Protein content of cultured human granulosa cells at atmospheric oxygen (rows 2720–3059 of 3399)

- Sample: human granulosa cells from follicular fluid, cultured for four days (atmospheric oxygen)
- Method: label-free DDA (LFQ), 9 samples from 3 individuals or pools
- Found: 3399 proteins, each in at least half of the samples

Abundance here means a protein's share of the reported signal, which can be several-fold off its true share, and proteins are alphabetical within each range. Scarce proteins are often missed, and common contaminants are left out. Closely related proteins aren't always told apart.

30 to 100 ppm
AACS; AASS; ABCC1; ACTR10; AKAP7; AKAP9; AKR1C1/AKR1C2/AKR1C3; ALOX12; ANK1; ANKLE2; AQP11; ARFGAP3; ARMCX2; AS3MT; ASCC3; BRCC3; BTN2A1; CAPG; CAPN5; CASP6; CCDC90B; CDS2; CHMP1A; CHTOP; CLASP1; CLCC1; COG1; COG5.
COG7; CPSF2; CRELD2; CRYAB; CSTF3; CTBP2; CTBS; CTNNAL1; CTR9; CYBC1; DAP; DCAF1; DCAKD; DCPS; DCTN6; DHODH; DHX29; DUSP23; ECHDC1; EFL1; EFNB1; EGFR; EMC3; EMC8; ENSA; ERC1; EXOC1; EXOC5.
EXOC6B; EXOC7; EXOC8; FADS3; FAM136A; FAM98A; FBN1; FKBP7; FNDC3A; GABARAPL2; GAK; GAPVD1; GBP1; GGCX; GNL1; GOLGA4; GON7; GPAT4; GPHN; GRAMD1A; GTF2F1; GTPBP10; GUSB; HAX1; HEATR3; HERC4; HIGD2A; HMBS.
HSCB; HTT; ICAM1; IGF2BP2; INTS3; ISG15; ITGA3; ITGA7; ITGB2; KDM1A; KIAA0319L; KLHL7; KPNA2; KPNA3; KRR1; L2HGDH; LAMB1; LAS1L; LEO1; LGALS8; LIG3; LPCAT1; LRSAM1; MAN1A2; MAN2B2; MAP2K3; MARK3; MEAK7.
MFN1; MGAT2; MGRN1; MIEN1; MRE11; MRPL17; MRPL45; MRPL46; MRPL55; MRPS17; MRPS5; MT-CO3; MTA2; MTMR2; MTREX; MVK; MYO18A; MYO5A; NOC3L; NT5C2; NTPCR; NUFIP2; NUP214; NUP35; NUP88; OGA; OGT; OPA3.
OXSM; PAK1; PDCD10; PDCD11; PDK3; PDPR; PELO; PHF6; PIGG; PIN4; PML; PNPLA2; POGLUT3; POLDIP3; POLR2J3/POLR2J2/POLR2J; POMGNT1; PPCS; PPFIBP1; PPL; PPP1R8; PPP6C; PRKAB1; PRKAG1; PRPF31; PTGIS; PTGR3; PTK7; PTPRG.
PTX3; RABL6; RASA1; RBM12; RCC2; RFC4; RIDA; ROCK2; RPA1; RPE; RPL26L1; RTCA; SARM1; SDSL; SEC24B; SERPINB8; SERPINB9; SIDT2; SIRT3; SIRT5; SLC25A20; SLC27A4; SLC2A3/SLC2A14; SLC35B2; SLC9A1; SMARCC1; SMC1A; SNRNP40.
SNX27; SP100; SRRM1; STAT6; STX16; SUOX; SYMPK; TBCD; TCEA1; TCF25; THUMPD1; TMEM11; TMEM141; TMEM30A; TMEM87B; TNFAIP8L3; TNPO2; TRIM16; TSC1; TTC38; TUBG1/TUBG2; UBA7; UBE3C; UBL4A; USP39; USP47; VASN; VASP.
VCAN; VPS18; VPS33B; VWA8; WASHC5; WDR26; WDR36; XPOT; YIPF6; ZFR.

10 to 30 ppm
AARSD1; AKT1; ALDH5A1; ANXA3; ARHGEF2; BTAF1; BYSL; CARD19; CCDC22; CDK5; CHERP; CHMP6; CIAO2B; CNBP; CNOT7; COG4; COMMD4; COQ3; CPNE2; CSK; CSTF1; DDX47; DENR; DNAAF5; DPYSL4; DRAP1; DRG2; DSE; DUOX2; ECSIT.
EGLN1; ELP1; EXOSC4; F3; FAM50A; FDX2; FN3KRP; FUT11; GALE; GOLPH3; GPAA1; HINT3; HSD3B7; HSPA14; ITGA9; JAK1; LARP7; LEMD3; LMAN2L; LPGAT1; LRRC1; LRRC40; LZIC; MCM4; MECP2; MRPL43; MRPS18B; MYO1E; NDUFC1; NELFB.
NEMF; NKRF; NLN; NOL9; OPTN; PABPN1; PAK4; PDXP; PFKFB4; PIP4K2A; PKN2; PLEK; PPFIA1; PPIG; PSEN1; PTPN12; PURA; PUS1; RBM12B; RMND1; SART1; SELENBP1; SF1; SLC12A4; SPRYD7; SPTA1; SUPT5H; SVIL; TBK1; TCEAL3/TCEAL5/TCEAL6.
TCOF1; THOC3; TIMM29; TPST1; TRADD; TRMT1L; TSTD1; UAP1; UBE2O; UBXN7; USE1; VPS33A; VTI1B; YLPM1; ZC3H7B; ZRANB2.